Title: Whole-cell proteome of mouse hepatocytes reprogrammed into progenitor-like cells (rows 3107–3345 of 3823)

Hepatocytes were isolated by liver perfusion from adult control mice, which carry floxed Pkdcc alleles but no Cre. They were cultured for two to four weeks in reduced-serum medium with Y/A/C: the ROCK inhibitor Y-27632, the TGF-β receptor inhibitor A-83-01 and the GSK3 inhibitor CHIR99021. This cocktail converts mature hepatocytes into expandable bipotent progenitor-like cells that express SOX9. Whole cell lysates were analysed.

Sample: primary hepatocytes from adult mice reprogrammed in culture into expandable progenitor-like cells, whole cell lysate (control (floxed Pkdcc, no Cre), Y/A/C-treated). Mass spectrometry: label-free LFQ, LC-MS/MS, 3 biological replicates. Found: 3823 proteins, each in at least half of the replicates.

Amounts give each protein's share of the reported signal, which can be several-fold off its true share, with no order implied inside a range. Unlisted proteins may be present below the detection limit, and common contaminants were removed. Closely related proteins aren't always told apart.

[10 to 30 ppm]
ATP-dependent translocase ABCB1 (Abcb1b/Abcb1a)
Mitochondrial potassium channel ATP-binding subunit (Abcb8)
Multidrug resistance-associated protein 1 (Abcc1)
Lysophosphatidylserine lipase ABHD12 (Abhd12)
Alkyldihydroxyacetonephosphate synthase, peroxisomal (Agps)
A-kinase anchor protein 13 (Akap13)
Angiopoietin-like protein 8 (Angptl8)
Serine/threonine-protein phosphatase 6 regulatory ankyrin repeat subunit A (Ankrd28)
ATP synthase mitochondrial F1 complex assembly factor 2 (Atpaf2)
Basal cell adhesion molecule (Bcam)
Cullin-associated NEDD8-dissociated protein 2 (Cand2)
Caveolae-associated protein 1 (Cavin1)
Coiled-coil domain-containing protein 43 (Ccdc43)
Coiled-coil domain-containing protein 9 (Ccdc9)
CD82 antigen (Cd82)
Cyclin-dependent kinase inhibitor 1 (Cdkn1a)
Phosphatidate cytidylyltransferase 2 (Cds2)
Charged multivesicular body protein 7 (Chmp7)
Anamorsin (Ciapin1)
H(+)/Cl(-) exchange transporter 5 (Clcn5)
Ubiquinone biosynthesis protein COQ4 homolog, mitochondrial (Coq4)
Cysteine-rich protein 1 (Crip1)
RNA polymerase-associated protein CTR9 homolog (Ctr9)
Cytochrome P450 2D10 (Cyp2d10)
Cytochrome P450 2D26 (Cyp2d26)
DEP domain-containing mTOR-interacting protein (Deptor)
ATP-dependent RNA helicase DHX29 (Dhx29)
DnaJ homolog subfamily C member 2 (Dnajc2)
Deoxyhypusine hydroxylase (Dohh)
tRNA-dihydrouridine(47) synthase [NAD(P)(+)]-like (Dus3l)
Enolase-phosphatase E1 (Enoph1)
Endoplasmic reticulum metallopeptidase 1 (Ermp1)
Exosome complex component 10 (Exosc10)
Exosome complex component RRP4 (Exosc2)
Fatty acid-binding protein, adipocyte (Fabp4)
Acyl-CoA 6-desaturase (Fads2)
Family with sequence similarity 98, member C (Fam98c)
F-box only protein 6 (Fbxo6)
F-BAR and double SH3 domains protein 1 (Fchsd1)
Filamin A-interacting protein 1-like (Filip1l)
Golgi-specific brefeldin A-resistance guanine nucleotide exchange factor 1 (Gbf1)
Gem-associated protein 5 (Gemin5)
ADP-ribosylation factor-binding protein GGA2 (Gga2)
Glucose-induced degradation protein 8 homolog (Gid8)
Glutathione S-transferase Mu 4 (Gstm4)
Transcription initiation factor IIB (Gtf2b)
Protein HEXIM1 (Hexim1)
Adenosine 5'-monophosphoramidase HINT3 (Hint3)
Huntingtin-interacting protein 1-related protein (Hip1r)
Protein Hook homolog 3 (Hook3)
GTP-binding protein (Ifi47)
Insulin-like growth factor-binding protein 1 (Igfbp1)
Importin-11 (Ipo11)
Protein IWS1 homolog (Iws1)
KN motif and ankyrin repeat domain-containing protein 2 (Kank2)
Laminin subunit alpha-5 (Lama5)
LETM1 domain-containing protein 1 (Letmd1)
Putative RNA-binding protein Luc7-like 1 (Luc7l)
Core histone macro-H2A.2 (Macroh2a2)
MAP7 domain-containing protein 1 (Map7d1)
DNA replication licensing factor MCM4 (Mcm4)
Mitofusin-2 (Mfn2)
Melanoma inhibitory activity protein 2 (Mia2)
Migration and invasion enhancer 1 (Mien1)
Large ribosomal subunit protein mL42 (Mrpl42)
Small ribosomal subunit protein uS12m (Mrps12)
Diphosphomevalonate decarboxylase (Mvd)
RNA cytidine acetyltransferase (Nat10)
Arginine-hydroxylase NDUFAF5, mitochondrial (Ndufaf5)
Nuclear factor NF-kappa-B p105 subunit (Nfkb1)
Cytosolic Fe-S cluster assembly factor NUBP2 (Nubp2)
U8 snoRNA-decapping enzyme (Nudt16)
Optineurin (Optn)
Oncostatin-M-specific receptor subunit beta (Osmr)
MLV-related proviral Env polyprotein (P10404)
p21-activated protein kinase-interacting protein 1 (Pak1ip1)
Poly(A) polymerase alpha (Papola)
Poly(A)-specific ribonuclease PARN (Parn)
PCI domain-containing protein 2 (Pcid2)
[Pyruvate dehydrogenase (acetyl-transferring)] kinase isozyme 1, mitochondrial (Pdk1)
Protein pelota homolog (Pelo)
Serine/threonine-protein kinase N1 (Pkn1)
Plexin-B1 (Plxnb1)
Protein O-glucosyltransferase 1 (Poglut1)
Liprin-alpha-2 (Ppfia2)
Peptidyl-prolyl cis-trans isomerase G (Ppig)
RING-type E3 ubiquitin-protein ligase PPIL2 (Ppil2)
Serine/threonine-protein phosphatase 4 regulatory subunit 2 (Ppp4r2)
Serine/threonine-protein phosphatase 6 regulatory subunit 1 (Ppp6r1)
Protein kinase C delta type (Prkcd)
Protein arginine N-methyltransferase 3 (Prmt3)
Pentatricopeptide repeat-containing protein 2, mitochondrial (Ptcd2)
Tyrosine-protein phosphatase non-receptor type 12 (Ptpn12)
Ras-related protein Rab-12 (Rab12)
Ras-related protein Rap-1A (Rap1a)
Protein XRP2 (Rp2)
Ribulose-phosphate 3-epimerase (Rpe)
Ribosomal protein S6 kinase alpha-1 (Rps6ka1)
Regulatory-associated protein of mTOR (Rptor)
RRP12-like protein (Rrp12)
U3 small nucleolar RNA-interacting protein 2 (Rrp9)
RUN and FYVE domain-containing protein 1 (Rufy1)
Sickle tail protein (Skt)
Natural resistance-associated macrophage protein 2 (Slc11a2)
Peroxisomal membrane protein PMP34 (Slc25a17)
Adenosine 3'-phospho 5'-phosphosulfate transporter 1 (Slc35b2)
SWI/SNF-related matrix-associated actin-dependent regulator of chromatin subfamily B member 1 (Smarcb1)
Small integral membrane protein 20 (Smim20)
Sperm-associated antigen 7 (Spag7)
Spartin (Spart)
Cytospin-B (Specc1)
Signal transducing adapter molecule 2 (Stam2)
STAM-binding protein (Stambp)
STE20/SPS1-related proline-alanine-rich protein kinase (Stk39)
Syntaxin-8 (Stx8)
Small ubiquitin-related modifier 3 (Sumo3)
Protein TANC1 (Tanc1)
Testin (Tesl1)
Tuftelin-interacting protein 11 (Tfip11)
Threonine synthase-like 2 (Thnsl2)
THO complex subunit 5 homolog (Thoc5)
Mitochondrial import inner membrane translocase subunit Tim22 (Timm22)
Talin-2 (Tln2)
Transmembrane protein 201 (Tmem201)
Tumor necrosis factor alpha-induced protein 8 (Tnfaip8)
TOM1-like protein 1 (Tom1l1)
Mitochondrial import receptor subunit TOM20 homolog (Tomm20)
DNA topoisomerase 2-beta (Top2b)
Thiamine pyrophosphokinase 1 (Tpk1)
Trafficking protein particle complex subunit 11 (Trappc11)
Trafficking protein particle complex subunit 4 (Trappc4)
Thyroid hormone receptor interactor 11 (Trip11)
Terminal uridylyltransferase 7 (Tut7)
Ubiquitin-associated protein 2 (Ubap2)
Ubiquitin-like domain-containing CTD phosphatase 1 (Ublcp1)
Ubiquitin carboxyl-terminal hydrolase isozyme L1 (Uchl1)
Very low-density lipoprotein receptor (Vldlr)
Tryptophan--tRNA ligase, mitochondrial (Wars2)
WASH complex subunit 3 (Washc3)
Zinc finger CCCH domain-containing protein 11A (Zc3h11a)

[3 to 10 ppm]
ATP-binding cassette sub-family C member 2 (Abcc2)
Adipose-secreted signaling protein (Adissp)
2-aminoethanethiol dioxygenase (Ado)
N(4)-(beta-N-acetylglucosaminyl)-L-asparaginase (Aga)
A-kinase anchor protein 12 (Akap12)
Anoctamin-10 (Ano10)
AP-5 complex subunit zeta-1 (Ap5z1)
Arf-GAP with Rho-GAP domain, ANK repeat and PH domain-containing protein 1 (Arap1)
Breast cancer anti-estrogen resistance protein 1 (Bcar1)
Breakpoint cluster region protein (Bcr)
Biogenesis of lysosome-related organelles complex 1 subunit 4 (Bloc1s4)
Biotinidase (Btd)
Serine/threonine-protein kinase MRCK alpha (Cdc42bpa)
Cyclin-dependent kinase 9 (Cdk9)
CDKN2A-interacting protein (Cdkn2aip)
Putative glutathione-specific gamma-glutamylcyclotransferase 2 (Chac2)
Cytosolic iron-sulfur assembly component 2B (Ciao2b)
Claudin-2 (Cldn2)
Cap-specific mRNA (nucleoside-2'-O-)-methyltransferase 1 (Cmtr1)
Cytochrome c oxidase assembly factor 5 (Coa5)
Conserved oligomeric Golgi complex subunit 2 (Cog2)
Conserved oligomeric Golgi complex subunit 4 (Cog4)
Conserved oligomeric Golgi complex subunit 6 (Cog6)
Cleavage stimulation factor subunit 3 (Cstf3)
C-terminal-binding protein 2 (Ctbp2)
DnaJ homolog subfamily B member 1 (Dnajb1)
Protein DOP1B (Dop1b)
Dual specificity phosphatase 16 (Dusp16)
Endonuclease G, mitochondrial (Endog)
Epsin-1 (Epn1)
Ena/VASP-like protein (Evl)
Exostosin-1 (Ext1)
Polypeptide N-acetylgalactosaminyltransferase 1 (Galnt1)
Glycine N-methyltransferase (Gnmt)
Gephyrin (Gphn)
Protein C10 (Grcc10)
GTP-binding protein 1 (Gtpbp1)
Homer protein homolog 3 (Homer3)
3-keto-steroid reductase/17-beta-hydroxysteroid dehydrogenase 7 (Hsd17b7)
Huntingtin-interacting protein K (Hypk)
Gamma-interferon-inducible lysosomal thiol reductase (Ifi30)
Interferon-induced 35 kDa protein homolog (Ifi35)
Intraflagellar transport protein 22 homolog (Ift22)
Protein Red (Ik)
Kinesin-like protein KIFC3 (Kifc3)
Kinesin light chain 3 (Klc3)
Lengsin (Lgsn)
DNA replication licensing factor MCM5 (Mcm5)
Mapk-regulated corepressor-interacting protein 1 (Mcrip1)
Major facilitator superfamily domain-containing protein 10 (Mfsd10)
Alpha-1,3-mannosyl-glycoprotein 4-beta-N-acetylglucosaminyltransferase B (Mgat4b)
MAP kinase-interacting serine/threonine-protein kinase 1 (Mknk1)
Double-strand break repair protein MRE11 (Mre11)
Large ribosomal subunit protein bL20m (Mrpl20)
Translation initiation factor IF-3, mitochondrial (Mtif3)
Phosphatidylinositol-3,5-bisphosphate 3-phosphatase MTMR2 (Mtmr2)
Nectin-2 (Nectin2)
Nucleoporin NUP188 (Nup188)
ORM1-like protein 2 (Ormdl2)
Osteopetrosis-associated transmembrane protein 1 (Ostm1)
RNA polymerase II-associated factor 1 homolog (Paf1)
Probable proline--tRNA ligase, mitochondrial (Pars2)
Prenylcysteine oxidase 1-like (Pcyox1l)
[Pyruvate dehydrogenase [acetyl-transferring]]-phosphatase 1, mitochondrial (Pdp1)
Peroxisomal membrane protein PEX14 (Pex14)
Pleckstrin homology-like domain family B member 1 (Phldb1)
Phosphatidylserine decarboxylase proenzyme, mitochondrial (Pisd)
DNA-directed RNA polymerase II subunit RPB3 (Polr2c)
Proteasome activator complex subunit 4 (Psme4)
Glutamyl-tRNA(Gln) amidotransferase subunit A, mitochondrial (Qrsl1)
Queuine tRNA-ribosyltransferase catalytic subunit 1 (Qtrt1)
Queuine tRNA-ribosyltransferase accessory subunit 2 (Qtrt2)
Retinol dehydrogenase 14 (Rdh14)
Receptor expression-enhancing protein 3 (Reep3)
RalBP1-associated Eps domain-containing protein 1 (Reps1)
Rho-related GTP-binding protein RhoC (Rhoc)
Required for meiotic nuclear division protein 1 homolog (Rmnd1)
Ribosome biogenesis regulatory protein homolog (Rrs1)
NAD(+) hydrolase SARM1 (Sarm1)
Superkiller complex protein 3 (Skic3)
Striatin-interacting protein 1 (Strip1)
Steryl-sulfatase (Sts)
Sulfotransferase 1A1 (Sult1a1)
Transforming acidic coiled-coil-containing protein 1 (Tacc1)
Translational activator of cytochrome c oxidase 1 (Taco1)
TBC1 domain family member 5 (Tbc1d5)
Tubulin-specific chaperone E (Tbce)
THO complex subunit 1 (Thoc1)
Torsin-2A (Tor2a)
TraB domain-containing protein (Trabd)
E3 ubiquitin-protein ligase TRIP12 (Trip12)
Tetraspanin-6 (Tspan6)
Thioredoxin-like protein 4A (Txnl4a)
Ubiquitin-protein ligase E3C (Ube3c)
Regulator of nonsense transcripts 2 (Upf2)
U3 small nucleolar RNA-associated protein 4 homolog (Utp4)
WD repeat domain 36 (Wdr36)
YLP motif-containing protein 1 (Ylpm1)
Zinc finger CCCH-type antiviral protein 1 (Zc3hav1)